fliK Flagellar hook-length control protein, Escherichia coli

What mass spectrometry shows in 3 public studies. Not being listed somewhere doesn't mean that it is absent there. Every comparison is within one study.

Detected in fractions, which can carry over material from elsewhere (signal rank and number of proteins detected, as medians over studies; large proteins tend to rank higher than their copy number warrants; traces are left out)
- cultured cells, extracellular vesicles; rank 210 of 750 (1 study)

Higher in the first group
- Escherichia coli K-12 MG1655 cells in late stationary phase LB culture; tsp deletion vs wild type: 26x (n=3)

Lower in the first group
- Escherichia coli BW25113 cells grown in Mueller Hinton broth, exponential phase; tolC ybjP double deletion vs wild type, exponential phase: 27x (n=3)

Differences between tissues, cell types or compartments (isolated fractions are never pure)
- Escherichia coli cultured cells; outer membrane vesicles vs parent whole bacteria: quantified only in OMVs (n=3)